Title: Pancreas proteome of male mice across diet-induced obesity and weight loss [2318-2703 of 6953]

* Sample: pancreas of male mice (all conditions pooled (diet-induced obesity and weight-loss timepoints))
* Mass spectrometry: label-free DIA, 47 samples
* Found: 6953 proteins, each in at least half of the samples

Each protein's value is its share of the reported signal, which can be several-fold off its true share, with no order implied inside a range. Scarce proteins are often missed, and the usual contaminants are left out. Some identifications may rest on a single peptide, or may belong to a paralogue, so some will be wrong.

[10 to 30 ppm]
A1cf [Q5YD48]; Abi1 [Q8CBW3]; Acsm2 [Q8K0L3]; Acta1 [P68134]; Actr10 [Q9QZB7]; Add1 [Q9QYC0]; Adissp [Q9D1K7]; Ado [Q6PDY2]; Adprs [Q8CG72]; Adss1 [P28650]; Afdn [Q9QZQ1]; Agk [Q9ESW4]; Ago2 [Q8CJG0]; Agpat2 [Q8K3K7]; Ak4 [Q9WUR9]; Akr1b7 [P21300]; Akr1e2 [Q9DCT1]; Amy1 [P00687]; Ano10 [Q8BH79]; Apoh [Q01339]; Arfgap1 [Q9EPJ9]; Arfgef1 [G3X9K3]; Arglu1 [Q3UL36].
Arl6ip1 [Q9JKW0]; Armc1 [Q9D7A8]; Arpin [Q9D0A3]; Ascc3 [E9PZJ8]; Asph [Q8BSY0]; Atp1b1 [P14094]; Atp6ap1 [Q9R1Q9]; Atp6v0a2 [P15920]; Aven [Q9D9K3]; Bcr [Q6PAJ1]; Bdh1 [Q80XN0]; Bet1l [O35153]; Bpgm [P15327]; Bysl [O54825]; C1galt1 [Q9JJ06]; Camk1d [Q8BW96]; Capg [P24452]; Ccar1 [Q8CH18]; Ccdc134 [Q8C7V8]; Ccdc186 [Q8C9S4]; Cd9 [P40240]; Cdc123 [Q8CII2]; Cdc73 [Q8JZM7].
Cdk11b [P24788]; Celf1 [P28659]; Ces1f [Q91WU0]; Cfb [P04186]; Cgref1 [Q8R1U2]; Chmp1b2 [Q9CQD4]; Cirbp [P60824]; Cldn3 [Q9Z0G9]; Clptm1 [Q8VBZ3]; Cnn3 [Q9DAW9]; Cnrip1 [Q5M8N0]; Cog4 [Q8R1U1]; Cog5 [Q8C0L8]; Cog6 [Q8R3I3]; Cog7 [Q3UM29]; Col18a1 [P39061]; Col6a6 [Q8C6K9]; Commd3 [Q63829]; Coq3 [Q8BMS4]; Coq6 [Q8R1S0]; Cox7b [P56393]; Cpa5 [Q8R4H4]; Cpd [O89001].
Cpsf3 [Q9QXK7]; Cpsf6 [Q6NVF9]; Cryl1 [Q99KP3]; Csnk2a2 [O54833]; Csnk2b [P67871]; Ctps1 [P70698]; Ctps2 [P70303]; Cyfip2 [Q5SQX6]; Dcakd [Q8BHC4]; Dctn6 [Q9WUB4]; Dctpp1 [Q9QY93]; Ddx54 [Q8K4L0]; Dglucy [Q8BH86]; Dhdh [Q9DBB8]; Dhrs3 [O88876]; Dhrs7b [Q99J47]; Dhx36 [Q8VHK9]; Dpysl3 [Q62188]; Ehhadh [Q9DBM2]; Elmo3 [Q8BYZ7]; Elp2 [Q91WG4]; Emc10 [Q3TAS6]; Emd [O08579].
Eng [Q63961]; Engase [Q8BX80]; Enpp1 [P06802]; Eny2 [Q9JIX0]; Ephx2 [P34914]; Erlec1 [Q8VEH8]; Exoc6b [A6H5Z3]; Exoc7 [O35250]; Extl3 [Q9WVL6]; Faah [O08914]; Fam120c [Q8C3F2]; Fam234a [Q8C0Z1]; Fam98b [Q80VD1]; Fbp1 [Q9QXD6]; Fdxr [Q61578]; Fen1 [P39749]; Fetub [Q9QXC1]; Fitm2 [P59266]; Flii [Q9JJ28]; Flnc [Q8VHX6]; Flot1 [O08917]; Fn1 [P11276]; Fn3krp [Q8K274].
Fundc2 [Q9D6K8]; Fut8 [Q9WTS2]; Fxr1 [Q61584]; Fxr2 [Q9WVR4]; Gba1 [P17439]; Gch1 [Q05915]; Gdpd1 [Q9CRY7]; Ggct [Q9D7X8]; Glrx2 [Q923X4]; Gls2 [Q571F8]; Glyr1 [Q922P9]; Gmfb [Q9CQI3]; Gna11 [P21278]; Gna14 [P30677]; Golga1 [Q9CW79]; Golga4 [Q91VW5]; Golga5 [Q9QYE6]; Golph3 [Q9CRA5]; Gpsm1 [Q6IR34]; Grb10 [Q60760]; Grb2 [Q60631]; Gsk3b [Q9WV60]; Gss [P51855].
Gsta4 [P24472]; Gys1 [Q9Z1E4]; H2-Ab1 [P14483]; H2bc26/H2bu2 [Q8CGP0]; H6pd [Q8CFX1]; Hddc2 [Q3SXD3]; Hdgfl2 [Q3UMU9]; Hmcn1 [D3YXG0]; Hmgn5 [Q9JL35]; Hnrnph2 [P70333]; Hrg [Q9ESB3]; Hsd11b1 [P50172]; Hspb8 [Q9JK92]; Htatsf1 [Q8BGC0]; Iapp [P12968]; Ifitm2 [Q99J93]; Ifitm3 [Q9CQW9]; Ighg1 [P01868]; Ilvbl [Q8BU33]; Ins2 [P01326]; Irag2 [Q60664]; Itga1 [Q3V3R4]; Katnb1 [Q8BG40].
Kdelr3 [Q8R1L4]; Kpna1 [Q60960]; Kpna6 [O35345]; Lamtor2 [Q9JHS3]; Lamtor5 [Q9D1L9]; Lancl2 [Q9JJK2]; Lemd2 [Q6DVA0]; Lrpap1 [P55302]; Lss [Q8BLN5]; Ltn1 [Q6A009]; Lyplal1 [Q3UFF7]; Lyz1 [P17897]; Lzic [Q8K3C3]; Maip1 [Q8BHE8]; Mak16 [Q8BGS0]; Manba [Q8K2I4]; Mapk10 [Q61831]; Mbnl1 [Q9JKP5]; Mcam [Q8R2Y2]; Mcee [Q9D1I5]; Me2 [Q99KE1]; Memo1 [Q91VH6]; Mgst1 [Q91VS7].
Mindy1 [Q76LS9]; Mix23 [Q8R3Q6]; Mmgt1 [Q8K273]; Mob1a [Q921Y0]; mt-Nd2 [P03893]; Mta2 [Q9R190]; Mtnd4 [P03911]; Mtnd5 [P03921]; Mtor [Q9JLN9]; Mtrex [Q9CZU3]; Mttp [O08601]; Mycbp2 [Q7TPH6]; Myo1d [Q5SYD0]; Ndufab1 [Q9CR21]; Ndufaf4 [Q9D1H6]; Nfia [Q02780]; Nfib [P97863]; Nhlrc2 [Q8BZW8]; Nifk [Q91VE6]; Nop16 [Q9CPT5]; Nop2 [Q922K7]; Nucks1 [Q80XU3]; Nup50 [Q9JIH2].
Nup62 [Q63850]; Ogt [Q8CGY8]; Oplah [Q8K010]; Osgep [Q8BWU5]; Oxr1 [Q4KMM3]; Oxsm [Q9D404]; Ig kappa chain V-II region 26-10 (P01631); Pacsin3 [Q99JB8]; Pals2 [Q9JLB0]; Pam16 [Q9CQV1]; Pank4 [Q80YV4]; Papss1 [Q60967]; Parp3 [Q3ULW8]; Pcmtd1 [P59913]; Pcnp [Q6P8I4]; Pde12 [Q3TIU4]; Pef1 [Q8BFY6]; Pfdn5 [Q9WU28]; Pfkfb2 [P70265]; Pgap1 [Q3UUQ7]; Pgc [Q9D7R7]; Phf5a [P83870]; Pigb [Q9JJQ0].
Pigk [Q9CXY9]; Pigs [Q6PD26]; Plch1 [Q4KWH5]; Plg [P20918]; Plpp3 [Q99JY8]; Pls1 [Q3V0K9]; Pml [Q60953]; Polr2b [Q8CFI7]; Ppic [P30412]; Ppie [Q9QZH3]; Ppih [Q9D868]; Ppil1 [Q9D0W5]; Ppm1a [P49443]; Ppm1b [P36993]; Ppme1 [Q8BVQ5]; Ppox [P51175]; Ppp1cc [P63087]; Ppp1r12a [Q9DBR7]; Ppp6r3 [Q922D4]; Prkaa1 [Q5EG47]; Prkacb [P68181]; Prodh [Q9WU79]; Prpf40a [Q9R1C7].
Prph [P15331]; Psmb8 [P28063]; Ptcd3 [Q14C51]; Ptp4a1 [Q63739]; Pyy [Q9EPS2]; Qtrt1 [Q9JMA2]; Rab6b [P61294]; Rae1 [Q8C570]; Ralb [Q9JIW9]; Rbbp4 [Q60972]; Rcc1 [Q8VE37]; Rcn1 [Q05186]; Rcn2 [Q8BP92]; Rcor1 [Q8CFE3]; Rft1 [Q8C3B8]; Rhot1 [Q8BG51]; Rnf185 [Q91YT2]; Rpe [Q8VEE0]; Rragc [Q99K70]; Rufy1 [Q8BIJ7]; Sae1 [Q9R1T2]; Safb [D3YXK2]; Scly [Q9JLI6].
Scpep1 [Q920A5]; Sdc4 [O35988]; Selenok [Q9JLJ1]; Septin3 [Q9Z1S5]; Septin4 [P28661]; Serf2 [P84102]; Serpinf2 [Q61247]; Setd3 [Q91WC0]; Sf3a3 [Q9D554]; Sfn [O70456]; Sgsm3 [Q8VCZ6]; Sigirr [Q9JLZ8]; Slc16a1 [P53986]; Slc25a20 [Q9Z2Z6]; Slc25a51 [Q5HZI9]; Slc27a4 [Q91VE0]; Slc30a5 [Q8R4H9]; Slc35b1 [P97858]; Slc39a11 [Q8BWY7]; Slc41a1 [Q8BJA2]; Slc7a3 [P70423]; Smarca2 [Q6DIC0]; Smc1a [Q9CU62].
Smu1 [Q3UKJ7]; Snap29 [Q9ERB0]; Sncg [Q9Z0F7]; Snrpb2 [Q9CQI7]; Snrpc [Q62241]; Snx17 [Q8BVL3]; Snx18 [Q91ZR2]; Son [Q9QX47]; Spag9 [Q58A65]; Sqstm1 [Q64337]; Sra1 [Q80VJ2]; Srsf10 [Q9R0U0]; Stat5a [P42230]; Stk38 [Q91VJ4]; Stub1 [Q9WUD1]; Stx16 [Q8BVI5]; Stx4 [P70452]; Stx5 [Q8K1E0]; Stx6 [Q9JKK1]; Stxbp3 [Q60770]; Supt16h [Q920B9]; Supt4h1a/Supt4h1b [P63271]; Synj2bp [Q9D6K5].
Tango2 [P54797]; Tatdn1 [Q6P8M1]; Tbc1d8b [A3KGB4]; Tcerg1 [Q8CGF7]; Tcf4 [Q60722]; Thy1 [P01831]; Timm17b [Q9Z0V7]; Tmbim6 [Q9D2C7]; Tmem115 [Q9WUH1]; Tmem120a [Q8C1E7]; Tmem160 [Q9D938]; Tmem19 [Q91W52]; Tmem245 [B1AZA5]; Tmem43 [Q9DBS1]; Tmod1 [P49813]; Tmx3 [Q8BXZ1]; Tnks1bp1 [P58871]; Tomm20 [Q9DCC8]; Top2b [Q64511]; Tor1aip2 [Q8BYU6]; Tppp3 [Q9CRB6]; Tpr [F6ZDS4]; Trim56 [Q80VI1].
Trnt1 [Q8K1J6]; Tsr1 [Q5SWD9]; Tut7 [Q5BLK4]; Twf2 [Q9Z0P5]; Txnl4a [P83877]; U2surp [Q6NV83]; Uba2 [Q9Z1F9]; Ubap2 [Q91VX2]; Ube2g2 [P60605]; Ube2h [P62257]; Ube3a [O08759]; Ublcp1 [Q8BGR9]; Ubxn1 [Q922Y1]; Uchl1 [Q9R0P9]; Uhmk1 [P97343]; Uqcrh [P99028]; Uroc1 [Q8VC12]; Urod [P70697]; Usp16 [Q99LG0]; Usp39 [Q3TIX9]; Usp47 [Q8BY87]; Usp7 [Q6A4J8]; Vamp7 [P70280].
Vma22 [Q8VE99]; Vps26b [Q8C0E2]; Vps28 [Q9D1C8]; Vps37c [Q8R105]; Vps4a [Q8VEJ9]; Vps52 [Q8C754]; Wdr12 [Q9JJA4]; Wdr43 [Q6ZQL4]; Wdr48 [Q8BH57]; Xdh [Q00519]; Xrcc5 [P27641]; Xrcc6 [P23475]; Yipf5 [Q9EQQ2]; Yipf6 [Q8BR70]; Yrdc [Q3U5F4]; Ythdf3 [Q8BYK6]; Zbtb8os [Q505B7]; Zfpl1 [Q9DB43].